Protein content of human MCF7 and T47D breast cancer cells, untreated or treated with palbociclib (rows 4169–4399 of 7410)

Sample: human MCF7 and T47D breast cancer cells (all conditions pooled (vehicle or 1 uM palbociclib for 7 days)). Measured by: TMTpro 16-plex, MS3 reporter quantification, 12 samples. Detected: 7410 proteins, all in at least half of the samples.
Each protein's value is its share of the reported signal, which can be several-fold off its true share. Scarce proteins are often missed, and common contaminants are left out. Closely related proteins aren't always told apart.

rank,gene_name,description,share (ppm),detected_in
4169,MIS12,Protein MIS12 homolog,45,12/12
4170,COX15,Heme A synthase COX15,45,12/12
4171,NDUFA6,NADH dehydrogenase [ubiquinone] 1 alpha subcomplex subunit 6,45,12/12
4172,MICU2,"Calcium uptake protein 2, mitochondrial",45,12/12
4173,SLC31A1,High affinity copper uptake protein 1,45,12/12
4174,TLN2,Talin-2,45,12/12
4175,CAAP1,Caspase activity and apoptosis inhibitor 1,45,12/12
4176,MED13,Mediator of RNA polymerase II transcription subunit 13,45,12/12
4177,TAF1,Transcription initiation factor TFIID subunit 1,45,12/12
4178,SDE2,Splicing regulator SDE2,45,12/12
4179,LRIF1,Ligand-dependent nuclear receptor-interacting factor 1,45,12/12
4180,CTBS,Di-N-acetylchitobiase,44,12/12
4181,NDUFA11,NADH dehydrogenase [ubiquinone] 1 alpha subcomplex subunit 11,44,12/12
4182,NTPCR,Cancer-related nucleoside-triphosphatase,44,12/12
4183,KIAA1143,Uncharacterized protein KIAA1143,44,12/12
4184,ATPAF1,ATP synthase mitochondrial F1 complex assembly factor 1,44,12/12
4185,CGREF1,Cell growth regulator with EF hand domain protein 1,44,12/12
4186,CDYL,Chromodomain Y-like protein,44,12/12
4187,ATPAF2,ATP synthase mitochondrial F1 complex assembly factor 2,44,12/12
4188,PKP4,Plakophilin-4,44,12/12
4189,MFF,Mitochondrial fission factor,44,12/12
4190,GATB,"Glutamyl-tRNA(Gln) amidotransferase subunit B, mitochondrial",44,12/12
4191,NSD3,Histone-lysine N-methyltransferase NSD3,44,12/12
4192,NRBF2,Nuclear receptor-binding factor 2,44,12/12
4193,RANBP10,Ran-binding protein 10,44,12/12
4194,ATP6V1D,V-type proton ATPase subunit D,44,12/12
4195,PRSS8,Prostasin,44,12/12
4196,RNF139,E3 ubiquitin-protein ligase RNF139,44,12/12
4197,VPS28,Vacuolar protein sorting-associated protein 28 homolog,44,12/12
4198,PPP3CC,Serine/threonine-protein phosphatase 2B catalytic subunit gamma isoform,44,12/12
4199,EHBP1,EH domain-binding protein 1,44,12/12
4200,QTRT1,Queuine tRNA-ribosyltransferase catalytic subunit 1,44,12/12
4201,OMA1,"Metalloendopeptidase OMA1, mitochondrial",44,12/12
4202,RNPS1,RNA-binding protein with serine-rich domain 1,44,12/12
4203,TMCC1,Transmembrane and coiled-coil domains protein 1,44,12/12
4204,RREB1,Ras-responsive element-binding protein 1,44,12/12
4205,VRK2,Serine/threonine-protein kinase VRK2,44,12/12
4206,MTFR1,Mitochondrial fission regulator 1,44,12/12
4207,AGAP3,"Arf-GAP with GTPase, ANK repeat and PH domain-containing protein 3",44,12/12
4208,CDK13,Cyclin-dependent kinase 13,44,12/12
4209,DNPH1,5-hydroxymethyl-dUMP N-hydrolase,44,12/12
4210,PCBP3,Poly(rC)-binding protein 3,44,12/12
4211,TSEN54,tRNA-splicing endonuclease subunit Sen54,44,12/12
4212,TXNDC9,Thioredoxin domain-containing protein 9,44,12/12
4213,SMAP2,Stromal membrane-associated protein 2,44,12/12
4214,USP4,Ubiquitin carboxyl-terminal hydrolase 4,44,12/12
4215,POLA2,DNA polymerase alpha subunit B,44,12/12
4216,NIT1,Deaminated glutathione amidase,44,12/12
4217,ALG9,"Alpha-1,2-mannosyltransferase ALG9",43,12/12
4218,CALD1,Caldesmon,43,12/12
4219,SORL1,Sortilin-related receptor,43,12/12
4220,ACYP1,Acylphosphatase-1,43,12/12
4221,CDC37L1,Hsp90 co-chaperone Cdc37-like 1,43,12/12
4222,MCRS1,Microspherule protein 1,43,12/12
4223,REEP6,Receptor expression-enhancing protein 6,43,12/12
4224,MIOS,GATOR2 complex protein MIOS,43,12/12
4225,ADISSP,Adipose-secreted signaling protein,43,12/12
4226,MECR,"Enoyl-[acyl-carrier-protein] reductase, mitochondrial",43,12/12
4227,PHF10,PHD finger protein 10,43,12/12
4228,MBD3,Methyl-CpG-binding domain protein 3,43,12/12
4229,VASN,Vasorin,43,12/12
4230,ECHDC1,Ethylmalonyl-CoA decarboxylase,43,12/12
4231,PLXNA3,Plexin-A3,43,12/12
4232,CYP1B1,Cytochrome P450 1B1,43,12/12
4233,UBE2J1,Ubiquitin-conjugating enzyme E2 J1,43,12/12
4234,HINT3,Adenosine 5'-monophosphoramidase HINT3,43,12/12
4235,BUB1B,Mitotic checkpoint serine/threonine-protein kinase BUB1 beta,43,12/12
4236,CAPN9,Calpain-9,43,12/12
4237,MED8,Mediator of RNA polymerase II transcription subunit 8,43,12/12
4238,PRODH,"Proline dehydrogenase 1, mitochondrial",43,12/12
4239,UTP25,U3 small nucleolar RNA-associated protein 25 homolog,43,12/12
4240,LIAT1,Protein LIAT1,43,12/12
4241,PLD3,5'-3' exonuclease PLD3,43,12/12
4242,GNPTAB,N-acetylglucosamine-1-phosphotransferase subunits alpha/beta,43,12/12
4243,PDCD2L,Programmed cell death protein 2-like,43,12/12
4244,PLGRKT,Plasminogen receptor (KT),43,12/12
4245,PEX3,Peroxisomal biogenesis factor 3,43,12/12
4246,HS1BP3,HCLS1-binding protein 3,43,12/12
4247,CD55,Complement decay-accelerating factor,43,12/12
4248,DCTD,Deoxycytidylate deaminase,43,12/12
4249,CADM1,Cell adhesion molecule 1,43,12/12
4250,CIZ1,Cip1-interacting zinc finger protein,43,12/12
4251,PIP4K2A,Phosphatidylinositol 5-phosphate 4-kinase type-2 alpha,42,12/12
4252,TUBGCP4,Gamma-tubulin complex component 4,42,12/12
4253,MED27,Mediator of RNA polymerase II transcription subunit 27,42,12/12
4254,NDUFB8,"NADH dehydrogenase [ubiquinone] 1 beta subcomplex subunit 8, mitochondrial",42,12/12
4255,SLC4A2,Anion exchange protein 2,42,12/12
4256,HSD17B7,3-keto-steroid reductase/17-beta-hydroxysteroid dehydrogenase 7,42,12/12
4257,GTF2B,Transcription initiation factor IIB,42,12/12
4258,PHYKPL,5-phosphohydroxy-L-lysine phospho-lyase,42,12/12
4259,SLC39A11,Zinc transporter ZIP11,42,12/12
4260,SNX11,Sorting nexin-11,42,12/12
4261,CDC42EP4,Cdc42 effector protein 4,42,12/12
4262,RALGPS2,Ras-specific guanine nucleotide-releasing factor RalGPS2,42,12/12
4263,CFAP20,Cilia- and flagella-associated protein 20,42,12/12
4264,SMARCD1,SWI/SNF-related matrix-associated actin-dependent regulator of chromatin subfamily D member 1,42,12/12
4265,GIT1,ARF GTPase-activating protein GIT1,42,12/12
4266,POMP,Proteasome maturation protein,42,12/12
4267,LGALSL,Galectin-related protein,42,12/12
4268,ZNF148,Zinc finger protein 148,42,12/12
4269,NVL,Nuclear valosin-containing protein-like,42,12/12
4270,UNC119B,Protein unc-119 homolog B,42,12/12
4271,SUZ12,Polycomb protein SUZ12,42,12/12
4272,AS3MT,Arsenite methyltransferase,42,12/12
4273,LRCH1,Leucine-rich repeat and calponin homology domain-containing protein 1,42,12/12
4274,BCL2L1,Bcl-2-like protein 1,42,12/12
4275,AFAP1,Actin filament-associated protein 1,42,12/12
4276,CENPB,Major centromere autoantigen B,42,12/12
4277,GPSM1,G-protein-signaling modulator 1,42,12/12
4278,TMEM97,Sigma intracellular receptor 2,42,12/12
4279,FADD,FAS-associated death domain protein,42,12/12
4280,MIA2,Melanoma inhibitory activity protein 2,42,12/12
4281,DGAT1,Diacylglycerol O-acyltransferase 1,42,12/12
4282,MRPL2,Large ribosomal subunit protein uL2m,42,12/12
4283,NOP53,Ribosome biogenesis protein NOP53,42,12/12
4284,CMC1,COX assembly mitochondrial protein homolog,42,12/12
4285,HSP90AB2P,Putative heat shock protein HSP 90-beta 2,42,12/12
4286,NFRKB,Nuclear factor related to kappa-B-binding protein,42,12/12
4287,POLR1D,DNA-directed RNA polymerases I and III subunit RPAC2,42,12/12
4288,ABCD1,ATP-binding cassette sub-family D member 1,42,12/12
4289,TRAF4,TNF receptor-associated factor 4,42,12/12
4290,SUMF2,Inactive C-alpha-formylglycine-generating enzyme 2,42,12/12
4291,DMAC2L,"ATP synthase subunit s, mitochondrial",42,12/12
4292,PDF,"Peptide deformylase, mitochondrial",42,12/12
4293,GCSH,"Glycine cleavage system H protein, mitochondrial",42,12/12
4294,FAM162A,Protein FAM162A,42,12/12
4295,ZBTB11,Zinc finger and BTB domain-containing protein 11,41,12/12
4296,CCDC127,Coiled-coil domain-containing protein 127,41,12/12
4297,RHOA,Transforming protein RhoA,41,12/12
4298,LSM14A,Protein LSM14 homolog A,41,12/12
4299,CMSS1,Protein CMSS1,41,12/12
4300,C1orf198,Uncharacterized protein C1orf198,41,12/12
4301,NUP43,Nucleoporin Nup43,41,12/12
4302,SLC4A7,Sodium bicarbonate cotransporter 3,41,12/12
4303,DIP2A,Disco-interacting protein 2 homolog A,41,12/12
4304,NUP42,Nucleoporin NUP42,41,12/12
4305,RPS28,Small ribosomal subunit protein eS28,41,12/12
4306,MTHFSD,Methenyltetrahydrofolate synthase domain-containing protein,41,12/12
4307,MCUB,"Calcium uniporter regulatory subunit MCUb, mitochondrial",41,12/12
4308,COMMD7,COMM domain-containing protein 7,41,12/12
4309,NMNAT1,Nicotinamide/nicotinic acid mononucleotide adenylyltransferase 1,41,12/12
4310,NAT1,Arylamine N-acetyltransferase 1,41,12/12
4311,ZCCHC17,Zinc finger CCHC domain-containing protein 17,41,12/12
4312,DUS3L,tRNA-dihydrouridine(47) synthase [NAD(P)(+)]-like,41,12/12
4313,FHIP2A,FHF complex subunit HOOK interacting protein 2A,41,12/12
4314,NUDT16L1,Tudor-interacting repair regulator protein,41,12/12
4315,ATP5ME,"ATP synthase F(0) complex subunit e, mitochondrial",41,12/12
4316,CTNNBIP1,Beta-catenin-interacting protein 1,41,12/12
4317,CBLL1,E3 ubiquitin-protein ligase Hakai,41,12/12
4318,ZWILCH,Protein zwilch homolog,41,12/12
4319,PLEKHG3,Pleckstrin homology domain-containing family G member 3,41,12/12
4320,CGAS,Cyclic GMP-AMP synthase,41,12/12
4321,APBB2,Amyloid beta precursor protein binding family B member 2,41,12/12
4322,TMEM192,Transmembrane protein 192,41,12/12
4323,C14orf119,Uncharacterized protein C14orf119,41,12/12
4324,VPS13D,Intermembrane lipid transfer protein VPS13D,41,12/12
4325,THEM4,Acyl-coenzyme A thioesterase THEM4,41,12/12
4326,ACSS1,"Acetyl-coenzyme A synthetase 2-like, mitochondrial",41,12/12
4327,DDR1,Epithelial discoidin domain-containing receptor 1,41,12/12
4328,REEP4,Receptor expression-enhancing protein 4,41,12/12
4329,MCUR1,Mitochondrial calcium uniporter regulator 1,41,12/12
4330,SETD2,Histone-lysine N-methyltransferase SETD2,41,12/12
4331,AKR1C1,Aldo-keto reductase family 1 member C1,41,12/12
4332,CLN5,Bis(monoacylglycero)phosphate synthase CLN5,41,12/12
4333,MYO19,Unconventional myosin-XIX,41,12/12
4334,ECT2,Protein ECT2,40,12/12
4335,H3C15,Histone H3.2,40,11/12
4336,EVI5L,EVI5-like protein,40,12/12
4337,C2orf49,Ashwin,40,12/12
4338,TAF9B,Transcription initiation factor TFIID subunit 9B,40,12/12
4339,ABCA2,ATP-binding cassette sub-family A member 2,40,12/12
4340,ERGIC2,Endoplasmic reticulum-Golgi intermediate compartment protein 2,40,12/12
4341,BORCS5,BLOC-1-related complex subunit 5,40,12/12
4342,SLC35A4,SLC35A4 upstream open reading frame protein,40,12/12
4343,MAP4K3,Mitogen-activated protein kinase kinase kinase kinase 3,40,12/12
4344,MICAL3,[F-actin]-monooxygenase MICAL3,40,12/12
4345,NDRG3,Protein NDRG3,40,12/12
4346,ENOPH1,Enolase-phosphatase E1,40,12/12
4347,BBX,HMG box transcription factor BBX,40,12/12
4348,COMMD9,COMM domain-containing protein 9,40,12/12
4349,DBNDD1,Dysbindin domain-containing protein 1,40,12/12
4350,SFXN3,Sideroflexin-3,40,12/12
4351,OCIAD1,OCIA domain-containing protein 1,40,12/12
4352,MAP3K20,Mitogen-activated protein kinase kinase kinase 20,40,12/12
4353,WDR91,WD repeat-containing protein 91,40,12/12
4354,KIF2C,Kinesin-like protein KIF2C,40,12/12
4355,YIPF3,Protein YIPF3,40,12/12
4356,FBXW11,F-box/WD repeat-containing protein 11,40,12/12
4357,LSM8,U6 snRNA-associated Sm-like protein LSm8,40,12/12
4358,TMX4,Thioredoxin-related transmembrane protein 4,40,12/12
4359,ARNT,Aryl hydrocarbon receptor nuclear translocator,40,12/12
4360,HAT1,Histone acetyltransferase type B catalytic subunit,40,12/12
4361,SMPDL3B,Acid sphingomyelinase-like phosphodiesterase 3b,40,12/12
4362,UBE2F,NEDD8-conjugating enzyme UBE2F,40,12/12
4363,PRKAB1,5'-AMP-activated protein kinase subunit beta-1,40,12/12
4364,GINS4,DNA replication complex GINS protein SLD5,40,12/12
4365,SYT7,Synaptotagmin-7,40,12/12
4366,PAXBP1,PAX3- and PAX7-binding protein 1,40,12/12
4367,GINS1,DNA replication complex GINS protein PSF1,40,12/12
4368,SASH1,SAM and SH3 domain-containing protein 1,40,12/12
4369,GPX8,Probable glutathione peroxidase 8,40,12/12
4370,TRAPPC13,Trafficking protein particle complex subunit 13,39,12/12
4371,GALNT10,Polypeptide N-acetylgalactosaminyltransferase 10,39,12/12
4372,CISD3,"CDGSH iron-sulfur domain-containing protein 3, mitochondrial",39,12/12
4373,SLC25A22,Mitochondrial glutamate carrier 1,39,12/12
4374,H2BC26,Histone H2B type 3-B,39,12/12
4375,SRCAP,Helicase SRCAP,39,12/12
4376,TRUB2,"Pseudouridylate synthase TRUB2, mitochondrial",39,12/12
4377,CDKN2AIPNL,CDKN2AIP N-terminal-like protein,39,12/12
4378,ZHX3,Zinc fingers and homeoboxes protein 3,39,12/12
4379,NDUFS7,"NADH dehydrogenase [ubiquinone] iron-sulfur protein 7, mitochondrial",39,12/12
4380,PRKCE,Protein kinase C epsilon type,39,12/12
4381,PSTPIP2,Proline-serine-threonine phosphatase-interacting protein 2,39,12/12
4382,SUOX,"Sulfite oxidase, mitochondrial",39,12/12
4383,ATP5MJ,"ATP synthase F(0) complex subunit j, mitochondrial",39,12/12
4384,BLOC1S5,Biogenesis of lysosome-related organelles complex 1 subunit 5,39,12/12
4385,FBXO9,F-box only protein 9,39,12/12
4386,SH3BP2,SH3 domain-binding protein 2,39,12/12
4387,ATAD2B,ATPase family AAA domain-containing protein 2B,39,12/12
4388,COMMD6,COMM domain-containing protein 6,39,12/12
4389,EPB41L5,Band 4.1-like protein 5,39,12/12
4390,CDKN2AIP,CDKN2A-interacting protein,39,12/12
4391,SMARCAL1,SWI/SNF-related matrix-associated actin-dependent regulator of chromatin subfamily A-like protein 1,39,12/12
4392,MOSPD2,Motile sperm domain-containing protein 2,39,12/12
4393,EXOSC4,Exosome complex component RRP41,39,12/12
4394,AKAP11,A-kinase anchor protein 11,39,12/12
4395,SLC25A40,Mitochondrial glutathione transporter SLC25A40,39,12/12
4396,MAP2,Microtubule-associated protein 2,39,12/12
4397,KMT2C,Histone-lysine N-methyltransferase 2C,39,12/12
4398,ISCA1,"Iron-sulfur cluster assembly 1 homolog, mitochondrial",39,12/12
4399,TSEN2,tRNA-splicing endonuclease subunit Sen2,39,12/12